Plekho1 Pleckstrin homology domain-containing family O member 1 in Rattus norvegicus

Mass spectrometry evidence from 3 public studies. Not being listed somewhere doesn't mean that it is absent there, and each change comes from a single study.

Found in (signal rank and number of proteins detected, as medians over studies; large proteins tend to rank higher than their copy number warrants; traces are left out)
  hippocampus  rank 5100 of 8900 (2 studies, 4200 to 6000)
  INS-1E cells  rank 5900 of 10000 (1 study)

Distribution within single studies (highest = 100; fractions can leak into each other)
  fractions of INS-1E cells: nucleus 100, membranes 69, whole 38

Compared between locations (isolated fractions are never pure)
  nucleus vs total lysate [Rattus norvegicus INS-1E cells]: 2-fold higher (n=3)